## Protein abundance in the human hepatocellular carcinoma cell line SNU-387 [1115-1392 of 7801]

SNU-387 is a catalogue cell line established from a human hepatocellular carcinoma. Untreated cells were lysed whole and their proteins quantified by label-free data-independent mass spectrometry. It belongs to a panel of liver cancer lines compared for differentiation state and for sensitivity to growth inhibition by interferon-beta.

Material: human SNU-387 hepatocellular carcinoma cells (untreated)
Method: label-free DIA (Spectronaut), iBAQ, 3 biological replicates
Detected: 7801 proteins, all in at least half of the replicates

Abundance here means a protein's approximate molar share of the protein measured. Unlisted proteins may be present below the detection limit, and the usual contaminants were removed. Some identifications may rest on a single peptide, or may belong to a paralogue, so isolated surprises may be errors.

Cytochrome b-c1 complex subunit 2, mitochondrial (UQCRC2); 74 ppm
Persulfide dioxygenase ETHE1, mitochondrial (ETHE1); 74 ppm
Peptidyl-prolyl cis-trans isomerase H (PPIH); 74 ppm
Acidic leucine-rich nuclear phosphoprotein 32 family member E (ANP32E); 74 ppm
Rho GTPase-activating protein 18 (ARHGAP18); 74 ppm
Thioredoxin domain-containing protein 9 (TXNDC9); 74 ppm
BAG family molecular chaperone regulator 3 (BAG3); 73 ppm
Oligoribonuclease, mitochondrial (REXO2); 73 ppm
Methenyltetrahydrofolate synthase domain-containing protein (MTHFSD); 73 ppm
Syntaxin-12 (STX12); 73 ppm
NADH dehydrogenase [ubiquinone] 1 alpha subcomplex subunit 8 (NDUFA8); 73 ppm
NADH-ubiquinone oxidoreductase 75 kDa subunit, mitochondrial (NDUFS1); 73 ppm
Leukotriene A-4 hydrolase (LTA4H); 73 ppm
Structural maintenance of chromosomes protein 3 (SMC3); 73 ppm
Delta(14)-sterol reductase LBR (LBR); 72 ppm
Protein PBDC1 (PBDC1); 72 ppm
Ubiquitin thioesterase OTUB1 (OTUB1); 72 ppm
Galectin-3-binding protein (LGALS3BP); 72 ppm
Omega-amidase NIT2 (NIT2); 72 ppm
Apoptosis regulator BAX (BAX); 72 ppm
Alpha-ketoglutarate dehydrogenase component 4 (KGD4); 72 ppm
Chromatin target of PRMT1 protein (CHTOP); 72 ppm
STE20-like serine/threonine-protein kinase (SLK); 71 ppm
Serine/threonine-protein phosphatase 2A 56 kDa regulatory subunit delta isoform (PPP2R5D); 71 ppm
Procollagen-lysine,2-oxoglutarate 5-dioxygenase 1 (PLOD1); 71 ppm
Microsomal glutathione S-transferase 1 (MGST1); 71 ppm
Malectin (MLEC); 71 ppm
Alkyldihydroxyacetonephosphate synthase, peroxisomal (AGPS); 71 ppm
Golgi-associated plant pathogenesis-related protein 1 (GLIPR2); 71 ppm
Glutamine--tRNA ligase (QARS1); 71 ppm
Polypeptide N-acetylgalactosaminyltransferase 2 (GALNT2); 71 ppm
Peptidyl-prolyl cis-trans isomerase FKBP4 (FKBP4); 70 ppm
Trifunctional purine biosynthetic protein adenosine-3 (GART); 70 ppm
DNA polymerase epsilon subunit 3 (POLE3); 70 ppm
Hydroxysteroid dehydrogenase-like protein 2 (HSDL2); 70 ppm
Core-binding factor subunit beta (CBFB); 70 ppm
UBX domain-containing protein 1 (UBXN1); 70 ppm
PRA1 family protein 2 (PRAF2); 70 ppm
NAD(P)H-hydrate epimerase (NAXE); 70 ppm
Prolyl 4-hydroxylase subunit alpha-1 (P4HA1); 70 ppm
Retrotransposon Gag-like protein 8C (RTL8C); 70 ppm
Dolichol-phosphate mannosyltransferase subunit 1 (DPM1); 70 ppm
Xaa-Pro dipeptidase (PEPD); 70 ppm
Thyroid hormone receptor-associated protein 3 (THRAP3); 70 ppm
Tetratricopeptide repeat protein 1 (TTC1); 69 ppm
ATP-binding cassette sub-family E member 1 (ABCE1); 69 ppm
Trafficking protein particle complex subunit 3 (TRAPPC3); 69 ppm
Importin-7 (IPO7); 69 ppm
Cytochrome b-c1 complex subunit 7 (UQCRB); 69 ppm
Erlin-2 (ERLIN2); 69 ppm
2,4-dienoyl-CoA reductase [(3E)-enoyl-CoA-producing], mitochondrial (DECR1); 69 ppm
E3 ubiquitin/ISG15 ligase TRIM25 (TRIM25); 69 ppm
Lanosterol synthase (LSS); 69 ppm
Dynactin subunit 1 (DCTN1); 69 ppm
Ubiquitin-like protein 5 (UBL5); 69 ppm
Histamine N-methyltransferase (HNMT); 69 ppm
Dolichyl-diphosphooligosaccharide--protein glycosyltransferase subunit STT3B (STT3B); 69 ppm
Large ribosomal subunit protein bL12m (MRPL12); 69 ppm
Dolichyl-diphosphooligosaccharide--protein glycosyltransferase subunit STT3A (STT3A); 69 ppm
V-type proton ATPase subunit E 1 (ATP6V1E1); 68 ppm
Tricarboxylate transport protein, mitochondrial (SLC25A1); 68 ppm
Cytochrome c oxidase subunit 5A, mitochondrial (COX5A); 68 ppm
Immunoglobulin-binding protein 1 (IGBP1); 68 ppm
Sorting nexin-5 (SNX5); 68 ppm
Tripeptidyl-peptidase 2 (TPP2); 68 ppm
Rho-related GTP-binding protein RhoG (RHOG); 68 ppm
UDP-glucose:glycoprotein glucosyltransferase 1 (UGGT1); 68 ppm
Ras GTPase-activating protein-binding protein 2 (G3BP2); 68 ppm
Actin, alpha skeletal muscle (ACTA1); 68 ppm
Beta-hexosaminidase subunit beta (HEXB); 68 ppm
Y-box-binding protein 3 (YBX3); 68 ppm
rRNA 2'-O-methyltransferase fibrillarin (FBL); 68 ppm
Double-stranded RNA-binding protein Staufen homolog 1 (STAU1); 68 ppm
Atlastin-3 (ATL3); 68 ppm
Protein lin-7 homolog A (LIN7A); 67 ppm
Translin (TSN); 67 ppm
Transmembrane emp24 domain-containing protein 5 (TMED5); 67 ppm
AP-1 complex subunit mu-1 (AP1M1); 67 ppm
General vesicular transport factor p115 (USO1); 67 ppm
Hepatocyte growth factor-regulated tyrosine kinase substrate (HGS); 67 ppm
Probable ATP-dependent RNA helicase DDX6 (DDX6); 67 ppm
Mothers against decapentaplegic homolog 1 (SMAD1); 67 ppm
Mitochondrial antiviral-signaling protein (MAVS); 67 ppm
Calcium load-activated calcium channel (TMCO1); 67 ppm
Serine/threonine-protein kinase 24 (STK24); 67 ppm
Dihydropteridine reductase (QDPR); 67 ppm
Peptidyl-prolyl cis-trans isomerase FKBP10 (FKBP10); 67 ppm
Replication protein A 14 kDa subunit (RPA3); 67 ppm
Regulator of nonsense transcripts 1 (UPF1); 66 ppm
Protein kinase C and casein kinase substrate in neurons protein 2 (PACSIN2); 66 ppm
Serine/arginine-rich splicing factor 10 (SRSF10); 66 ppm
Far upstream element-binding protein 3 (FUBP3); 66 ppm
Dihydrolipoyllysine-residue acetyltransferase component of pyruvate dehydrogenase complex, mitochondrial (DLAT); 66 ppm
Ribosomal L1 domain-containing protein 1 (RSL1D1); 66 ppm
Regulation of nuclear pre-mRNA domain-containing protein 1B (RPRD1B); 66 ppm
NADH dehydrogenase [ubiquinone] 1 beta subcomplex subunit 11, mitochondrial (NDUFB11); 66 ppm
1,4-alpha-glucan-branching enzyme (GBE1); 66 ppm
Programmed cell death protein 10 (PDCD10); 66 ppm
NADH dehydrogenase [ubiquinone] iron-sulfur protein 5 (NDUFS5); 66 ppm
MICOS complex subunit MIC13 (MICOS13); 66 ppm
Protein transport protein Sec61 subunit beta (SEC61B); 66 ppm
Protein NipSnap homolog 3A (NIPSNAP3A); 66 ppm
Apolipoprotein L2 (APOL2); 66 ppm
Glutathione S-transferase LANCL1 (LANCL1); 66 ppm
Endoplasmic reticulum aminopeptidase 1 (ERAP1); 65 ppm
ATP synthase peripheral stalk subunit b, mitochondrial (ATP5PB); 65 ppm
Myoferlin (MYOF); 65 ppm
Gamma-glutamylcyclotransferase (GGCT); 65 ppm
COP9 signalosome complex subunit 1 (GPS1); 65 ppm
Signal recognition particle subunit SRP68 (SRP68); 65 ppm
Neutral amino acid transporter B(0) (SLC1A5); 65 ppm
DNA-dependent protein kinase catalytic subunit (PRKDC); 65 ppm
Guanine nucleotide exchange factor MSS4 (RABIF); 65 ppm
Ubiquitin-associated protein 2-like (UBAP2L); 65 ppm
DnaJ homolog subfamily C member 3 (DNAJC3); 65 ppm
Transportin-1 (TNPO1); 65 ppm
Mitochondrial adenyl nucleotide antiporter SLC25A24 (SLC25A24); 65 ppm
Tumor susceptibility gene 101 protein (TSG101); 65 ppm
2-oxoglutarate dehydrogenase complex component E1 (OGDH); 65 ppm
CD2-associated protein (CD2AP); 64 ppm
Transcription factor BTF3 (BTF3); 64 ppm
Kynurenine--oxoglutarate transaminase 3 (KYAT3); 64 ppm
Proteasome subunit beta type-8 (PSMB8); 64 ppm
Mannose-P-dolichol utilization defect 1 protein (MPDU1); 64 ppm
DNA replication licensing factor MCM7 (MCM7); 64 ppm
Signal recognition particle receptor subunit beta (SRPRB); 64 ppm
Cytochrome b-c1 complex subunit Rieske, mitochondrial (UQCRFS1); 64 ppm
Ubiquitin-like domain-containing CTD phosphatase 1 (UBLCP1); 64 ppm
Cdc42 effector protein 1 (CDC42EP1); 64 ppm
General transcription factor II-I (GTF2I); 63 ppm
Pyruvate dehydrogenase E1 component subunit alpha, somatic form, mitochondrial (PDHA1); 63 ppm
Methylosome protein WDR77 (WDR77); 63 ppm
Tubulin beta-3 chain (TUBB3); 63 ppm
U6 snRNA-associated Sm-like protein LSm2 (LSM2); 63 ppm
Vacuolar protein sorting-associated protein 4B (VPS4B); 63 ppm
Sal-like protein 2 (SALL2); 63 ppm
ADP-ribosylation factor-like protein 1 (ARL1); 63 ppm
Alpha-taxilin (TXLNA); 63 ppm
SUMO-activating enzyme subunit 1 (SAE1); 63 ppm
Interleukin-18 receptor 1 (IL18R1); 63 ppm
Transmembrane protein 205 (TMEM205); 63 ppm
Ras-related protein Rap-1A (RAP1A); 63 ppm
General transcription factor IIF subunit 2 (GTF2F2); 63 ppm
Tryptophan--tRNA ligase, cytoplasmic (WARS1); 63 ppm
Transcription factor A, mitochondrial (TFAM); 63 ppm
DNA replication licensing factor MCM3 (MCM3); 62 ppm
Palladin (PALLD); 62 ppm
Partner of Y14 and mago (PYM1); 62 ppm
CD9 antigen (CD9); 62 ppm
Isoleucine--tRNA ligase, mitochondrial (IARS2); 62 ppm
Eukaryotic translation initiation factor 4 gamma 2 (EIF4G2); 62 ppm
Very-long-chain enoyl-CoA reductase (TECR); 62 ppm
BRISC complex subunit Abraxas 2 (ABRAXAS2); 61 ppm
Endoplasmic reticulum membrane protein complex subunit 7 (EMC7); 61 ppm
Protein NDRG1 (NDRG1); 61 ppm
U6 snRNA-associated Sm-like protein LSm4 (LSM4); 61 ppm
Mitochondrial fission 1 protein (FIS1); 61 ppm
Aldehyde dehydrogenase, dimeric NADP-preferring (ALDH3A1); 61 ppm
Phosphomevalonate kinase (PMVK); 61 ppm
Probable ATP-dependent RNA helicase DDX59 (DDX59); 61 ppm
Sec1 family domain-containing protein 1 (SCFD1); 61 ppm
Probable rRNA-processing protein EBP2 (EBNA1BP2); 61 ppm
GMP synthase [glutamine-hydrolyzing] (GMPS); 61 ppm
Insulin-like growth factor 2 mRNA-binding protein 2 (IGF2BP2); 61 ppm
Electrogenic aspartate/glutamate antiporter SLC25A13, mitochondrial (SLC25A13); 61 ppm
Nucleolar RNA helicase 2 (DDX21); 61 ppm
Transcription factor BTF3 homolog 4 (BTF3L4); 60 ppm
Adenosine 3'-phospho 5'-phosphosulfate transporter 1 (SLC35B2); 60 ppm
Cleavage stimulation factor subunit 2 (CSTF2); 60 ppm
Inositol monophosphatase 1 (IMPA1); 60 ppm
Guanine nucleotide-binding protein-like 1 (GNL1); 60 ppm
Ras-related protein Rab-11B (RAB11B); 60 ppm
LRP chaperone MESD (MESD); 60 ppm
Osteoclast-stimulating factor 1 (OSTF1); 60 ppm
Phosphomannomutase 2 (PMM2); 60 ppm
Chromobox protein homolog 5 (CBX5); 60 ppm
Catenin delta-1 (CTNND1); 60 ppm
Transmembrane protein 33 (TMEM33); 60 ppm
Xaa-Pro aminopeptidase 1 (XPNPEP1); 60 ppm
CXXC motif containing zinc binding protein (CZIB); 60 ppm
Transmembrane protein 230 (TMEM230); 60 ppm
DNA replication licensing factor MCM5 (MCM5); 60 ppm
Casein kinase II subunit alpha (CSNK2A1); 60 ppm
U6 snRNA-associated Sm-like protein LSm5 (LSM5); 60 ppm
Nucleolar protein 56 (NOP56); 60 ppm
Succinate dehydrogenase [ubiquinone] iron-sulfur subunit, mitochondrial (SDHB); 60 ppm
Serpin B8 (SERPINB8); 60 ppm
Pyridoxal kinase (PDXK); 60 ppm
Uridine phosphorylase 1 (UPP1); 59 ppm
Large ribosomal subunit protein mL54 (MRPL54); 59 ppm
Dynamin-1-like protein (DNM1L); 59 ppm
Interferon-inducible double-stranded RNA-dependent protein kinase activator A (PRKRA); 59 ppm
Peptidyl-prolyl cis-trans isomerase F, mitochondrial (PPIF); 59 ppm
Myeloid-associated differentiation marker (MYADM); 59 ppm
Mitochondrial import inner membrane translocase subunit Tim13 (TIMM13); 59 ppm
BTB/POZ domain-containing protein KCTD12 (KCTD12); 59 ppm
GTPase NRas (NRAS); 59 ppm
Heterogeneous nuclear ribonucleoprotein H2 (HNRNPH2); 58 ppm
Glutamine amidotransferase-like class 1 domain-containing protein 1 (GATD1); 58 ppm
Phosphatidylinositol-binding clathrin assembly protein (PICALM); 58 ppm
DnaJ homolog subfamily B member 11 (DNAJB11); 58 ppm
Structural maintenance of chromosomes protein 1A (SMC1A); 58 ppm
Cold shock domain-containing protein E1 (CSDE1); 58 ppm
DDRGK domain-containing protein 1 (DDRGK1); 58 ppm
E3 ubiquitin-protein ligase CHIP (STUB1); 58 ppm
NADH dehydrogenase [ubiquinone] 1 beta subcomplex subunit 3 (NDUFB3); 58 ppm
Putative RNA-binding protein Luc7-like 2 (LUC7L2); 58 ppm
Ubiquitin-like protein 4A (UBL4A); 58 ppm
Phostensin (PPP1R18); 58 ppm
Large proline-rich protein BAG6 (BAG6); 58 ppm
Paraspeckle component 1 (PSPC1); 58 ppm
Cell division cycle 5-like protein (CDC5L); 58 ppm
Twinfilin-1 (TWF1); 58 ppm
Protein transport protein Sec24C (SEC24C); 57 ppm
Protein phosphatase 1 regulatory subunit 12A (PPP1R12A); 57 ppm
Ataxin-2-like protein (ATXN2L); 57 ppm
WW domain-binding protein 2 (WBP2); 57 ppm
Acylamino-acid-releasing enzyme (APEH); 57 ppm
Actin-like protein 6A (ACTL6A); 57 ppm
Protein phosphatase 1G (PPM1G); 57 ppm
Constitutive coactivator of PPAR-gamma-like protein 1 (FAM120A); 57 ppm
Eukaryotic peptide chain release factor GTP-binding subunit ERF3A (GSPT1); 57 ppm
Glutathione S-transferase Mu 3 (GSTM3); 57 ppm
Mannosyl-oligosaccharide glucosidase (MOGS); 57 ppm
Large ribosomal subunit protein eL43 (RPL37A); 57 ppm
Oligosaccharyltransferase complex subunit OSTC (OSTC); 57 ppm
Probable ATP-dependent RNA helicase DDX46 (DDX46); 57 ppm
Protein LYRIC (MTDH); 56 ppm
Ubiquitin-conjugating enzyme E2 K (UBE2K); 56 ppm
Immediate early response 3-interacting protein 1 (IER3IP1); 56 ppm
eIF5-mimic protein 1 (BZW2); 56 ppm
Proteasome subunit beta type-10 (PSMB10); 56 ppm
Mitochondrial carrier homolog 2 (MTCH2); 56 ppm
Adapter molecule crk (CRK); 56 ppm
Uncharacterized protein C6orf132 (C6orf132); 56 ppm
Neurolysin, mitochondrial (NLN); 56 ppm
H/ACA ribonucleoprotein complex subunit 1 (GAR1); 56 ppm
Protein ZNRD2 (ZNRD2); 56 ppm
Transmembrane 9 superfamily member 4 (TM9SF4); 56 ppm
Synaptosomal-associated protein 29 (SNAP29); 56 ppm
Acyl-protein thioesterase 1 (LYPLA1); 56 ppm
AP-3 complex subunit mu-1 (AP3M1); 55 ppm
Very-long-chain 3-oxoacyl-CoA reductase (HSD17B12); 55 ppm
Histone H1.10 (H1-10); 55 ppm
Cystatin-C (CST3); 55 ppm
Nucleoredoxin (NXN); 55 ppm
cAMP-dependent protein kinase type II-alpha regulatory subunit (PRKAR2A); 55 ppm
26S proteasome non-ATPase regulatory subunit 1 (PSMD1); 55 ppm
DNA polymerase alpha catalytic subunit (POLA1); 55 ppm
H/ACA ribonucleoprotein complex subunit DKC1 (DKC1); 55 ppm
Leukocyte surface antigen CD47 (CD47); 55 ppm
Nuclear pore complex protein Nup93 (NUP93); 55 ppm
5'-3' exoribonuclease 2 (XRN2); 55 ppm
Guanine nucleotide-binding protein G(s) subunit alpha isoforms short (GNAS); 55 ppm
Extended synaptotagmin-2 (ESYT2); 55 ppm
DAZ-associated protein 1 (DAZAP1); 55 ppm
PDZ domain-containing protein GIPC1 (GIPC1); 55 ppm
Selenide, water dikinase 1 (SEPHS1); 55 ppm
Succinate--CoA ligase [ADP/GDP-forming] subunit alpha, mitochondrial (SUCLG1); 55 ppm
Golgi SNAP receptor complex member 2 (GOSR2); 55 ppm
Aminoacyl tRNA synthase complex-interacting multifunctional protein 2 (AIMP2); 55 ppm
Trans-3-hydroxy-L-proline dehydratase (L3HYPDH); 54 ppm
Ribose-phosphate pyrophosphokinase 2 (PRPS2); 54 ppm
Protein Red (IK); 54 ppm
Bromodomain adjacent to zinc finger domain protein 1A (BAZ1A); 54 ppm
SLC35A4 upstream open reading frame protein (SLC35A4); 54 ppm
Kinectin (KTN1); 54 ppm
Alpha-adducin (ADD1); 54 ppm
Sorting nexin-18 (SNX18); 54 ppm
SNW domain-containing protein 1 (SNW1); 54 ppm
Protein LZIC (LZIC); 54 ppm
Small ribosomal subunit protein uS7m (MRPS7); 54 ppm
Nucleoporin Nup43 (NUP43); 54 ppm
Glutamine--fructose-6-phosphate aminotransferase [isomerizing] 2 (GFPT2); 54 ppm
Uroporphyrinogen decarboxylase (UROD); 54 ppm
Small ribosomal subunit protein mS23 (MRPS23); 54 ppm
Nuclear cap-binding protein subunit 2 (NCBP2); 54 ppm
Transcriptional coactivator YAP1 (YAP1); 54 ppm